**Mouse prostate proteome after eight weeks of hormone pellet treatment versus untreated**

Male mice carried a steroid hormone pellet for eight weeks, which in this model enlarges the prostate and obstructs urine outflow, mimicking benign prostatic hyperplasia. Pooled anterior, ventral and dorsolateral prostate lobes were compared with those of untreated males.

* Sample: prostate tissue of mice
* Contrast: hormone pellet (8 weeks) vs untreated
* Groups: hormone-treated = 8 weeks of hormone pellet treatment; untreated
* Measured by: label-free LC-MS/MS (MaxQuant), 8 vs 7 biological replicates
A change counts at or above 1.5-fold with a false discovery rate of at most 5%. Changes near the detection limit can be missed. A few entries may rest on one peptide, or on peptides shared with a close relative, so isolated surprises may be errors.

Of 3412 proteins compared, 57 were higher and 38 lower in “hormone-treated” than in “untreated”.

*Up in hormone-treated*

| gene | accession | description | fold change |
| --- | --- | --- | --- |
| Ctse | P70269 | Cathepsin E | 39x |
| Memo1 | Q91VH6 | Protein MEMO1 | 16x |
| Cpe | Q00493 | Carboxypeptidase E | 12x |
| Pigr | O70570 | Polymeric immunoglobulin receptor | 11x |
| Psca | P57096 | Prostate stem cell antigen | 10x |
| Mfge8 | P21956 | Lactadherin | 9.7x |
| Aldh1a2 | Q62148 | Retinal dehydrogenase 2 | 7.5x |
| Qsox1 | Q8BND5 | Sulfhydryl oxidase 1 | 7.4x |
| Fuca1 | Q99LJ1 | Tissue alpha-L-fucosidase | 5.4x |
| Afm | O89020 | Afamin | 5.3x |
| Sap18 | O55128 | Histone deacetylase complex subunit SAP18 | 5.1x |
| Cdcp3 | Q8BZE1 | Putative DMBT1-like protein | 5x |
| Cbs | Q91WT9 | Cystathionine beta-synthase | 4.7x |
| Mug1 | P28665 | Murinoglobulin-1 | 4.6x |
| Wfdc3 | Q14AE4 | WAP four-disulfide core domain protein 3 | 4.5x |
| Tkfc | Q8VC30 | Triokinase/FMN cyclase | 4.4x |
| Hexb | P20060 | Beta-hexosaminidase subunit beta | 4.3x |
| Atp6ap1 | Q9R1Q9 | V-type proton ATPase subunit S1 | 4.2x |
| Gsta1 | P13745 | Glutathione S-transferase A1 | 4.1x |
| Gpx3 | P46412 | Glutathione peroxidase 3 | 4x |
| Scin | Q60604 | Scinderin | 3.8x |
| Fabp5 | Q05816 | Fatty acid-binding protein 5 | 3.6x |
| Pfn2 | Q9JJV2 | Profilin-2 | 3.6x |
| Gas6 | Q61592 | Growth arrest-specific protein 6 | 3.4x |
| Spink1 | P09036 | Serine protease inhibitor Kazal-type 1 | 3.2x |
| Ech1 | O35459 | Delta(3,5)-Delta(2,4)-dienoyl-CoA isomerase, mitochondrial | 3.1x |
| Krt7 | Q9DCV7 | Keratin, type II cytoskeletal 7 | 3.1x |
| Ces1c | P23953 | Carboxylesterase 1C | 3x |
| Kng1 | O08677 | Kininogen-1 | 3x |
| Gc | P21614 | Vitamin D-binding protein | 3x |
| Fam3c | Q91VU0 | Protein FAM3C | 3x |
| Gsn | P13020 | Gelsolin | 2.9x |
| Anpep | P97449 | Aminopeptidase N | 2.7x |
| Gsr | P47791 | Glutathione reductase, mitochondrial | 2.6x |
| Apoh | Q01339 | Beta-2-glycoprotein 1 | 2.6x |
| Ctsb | P10605 | Cathepsin B | 2.5x |
| Prom2 | Q3UUY6 | Prominin-2 | 2.5x |
| Me1 | P06801 | NADP-dependent malic enzyme | 2.4x |
| Cryz | P47199 | Quinone oxidoreductase | 2.3x |
| Ggt1 | Q60928 | Glutathione hydrolase 1 proenzyme | 2.3x |
| Gaa | P70699 | Lysosomal alpha-glucosidase | 2.3x |
| Sbp | P15501 | Prostatic spermine-binding protein | 2.3x |
| Nisch | Q80TM9 | Nischarin | 2.2x |
| Hprt1 | P00493 | Hypoxanthine-guanine phosphoribosyltransferase | 2.2x |
| Fasn | P19096 | Fatty acid synthase | 2.1x |
| Prom1 | O54990 | Prominin-1 | 2x |
| Gng12 | Q9DAS9 | Guanine nucleotide-binding protein G(I)/G(S)/G(O) subunit gamma-12 | 2x |
| Nucb2 | P81117 | Nucleobindin-2 | 2x |
| Glul | P15105 | Glutamine synthetase | 2x |
| Pdcd4 | Q61823 | Programmed cell death protein 4 | 1.9x |
| Msn | P26041 | Moesin | 1.9x |
| Alb | P07724 | Albumin | 1.9x |
| Acad8 | Q9D7B6 | Isobutyryl-CoA dehydrogenase, mitochondrial | 1.8x |
| Pgls | Q9CQ60 | 6-phosphogluconolactonase | 1.7x |
| Prdx4 | O08807 | Peroxiredoxin-4 | 1.7x |
| Pycr3 | Q9DCC4 | Pyrroline-5-carboxylate reductase 3 | 1.5x |

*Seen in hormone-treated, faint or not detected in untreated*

| gene name | accession | name | replicates detected |
| --- | --- | --- | --- |
| Ncald | Q91X97 | Neurocalcin-delta | 7/8 |

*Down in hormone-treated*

| gene name | protein id | protein name | fold change |
| --- | --- | --- | --- |
| Ren1 | P06281 | Renin-1 | 12x |
| C1s2 | Q8CFG8 | Complement C1s-1 subcomponent | 11x |
| Clic5 | Q8BXK9 | Chloride intracellular channel protein 5 | 9.8x |
| C1rb | Q8CFG9 | Complement C1r-B subcomponent | 8.3x |
| Pnliprp1 | Q5BKQ4 | Inactive pancreatic lipase-related protein 1 | 7.8x |
| Ctsc | P97821 | Dipeptidyl peptidase 1 | 7.5x |
| Aldh1l2 | Q8K009 | Mitochondrial 10-formyltetrahydrofolate dehydrogenase | 6.8x |
| Serpinb1a | Q9D154 | Leukocyte elastase inhibitor A | 5x |
| Serpina1e | Q00898 | Alpha-1-antitrypsin 1-5 | 4.7x |
| Selenof | Q9ERR7 | Selenoprotein F | 3.7x |
| Ndufa5 | Q9CPP6 | NADH dehydrogenase [ubiquinone] 1 alpha subcomplex subunit 5 | 3.3x |
| Mapre2 | Q8R001 | Microtubule-associated protein RP/EB family member 2 | 3.3x |
| Ca2 | P00920 | Carbonic anhydrase 2 | 3.3x |
| Prodh | Q9WU79 | Proline dehydrogenase 1, mitochondrial | 3.2x |
| Gpt2 | Q8BGT5 | Alanine aminotransferase 2 | 3.1x |
| Ptgs1 | P22437 | Prostaglandin G/H synthase 1 | 3.1x |
| Sardh | Q99LB7 | Sarcosine dehydrogenase, mitochondrial | 3x |
| Tst | P52196 | Thiosulfate sulfurtransferase | 2.7x |
| Alcam | Q61490 | CD166 antigen | 2.5x |
| Prkca | P20444 | Protein kinase C alpha type | 2.3x |
| Dnaja4 | Q9JMC3 | DnaJ homolog subfamily A member 4 | 2.3x |
| Atp12a | Q9Z1W8 | Potassium-transporting ATPase alpha chain 2 | 2.3x |
| Cutc | Q9D8X1 | Copper homeostasis protein cutC homolog | 2.3x |
| Czib | Q8BHG2 | CXXC motif containing zinc binding protein | 2.2x |
| Gsdma | Q9EST1 | Gasdermin-A | 2.2x |
| Pgm2l1 | Q8CAA7 | Glucose 1,6-bisphosphate synthase | 2.2x |
| Cox6b1 | P56391 | Cytochrome c oxidase subunit 6B1 | 2.1x |
| Ppt1 | O88531 | Palmitoyl-protein thioesterase 1 | 1.9x |
| Aldh18a1 | Q9Z110 | Delta-1-pyrroline-5-carboxylate synthase | 1.9x |
| Slc3a2 | P10852 | Amino acid transporter heavy chain SLC3A2 | 1.9x |
| Ckap4 | Q8BMK4 | Cytoskeleton-associated protein 4 | 1.8x |
| Ddrgk1 | Q80WW9 | DDRGK domain-containing protein 1 | 1.8x |
| Ddx6 | P54823 | Probable ATP-dependent RNA helicase DDX6 | 1.8x |
| Erap1 | Q9EQH2 | Endoplasmic reticulum aminopeptidase 1 | 1.6x |
| Hyou1 | Q9JKR6 | Hypoxia up-regulated protein 1 | 1.6x |
| Uggt1 | Q6P5E4 | UDP-glucose:glycoprotein glucosyltransferase 1 | 1.6x |
| Pdia4 | P08003 | Protein disulfide-isomerase A4 | 1.5x |
| Aldh2 | P47738 | Aldehyde dehydrogenase, mitochondrial | 1.5x |

Cathepsin E, polymeric immunoglobulin receptor and prostate stem cell antigen rise strongly. Oxidative-stress-related proteins such as sulfhydryl oxidase 1, glutathione peroxidase 3 and glutathione S-transferase A1 are also up. Renin-1 and the complement proteases C1s and C1r are among the largest decreases.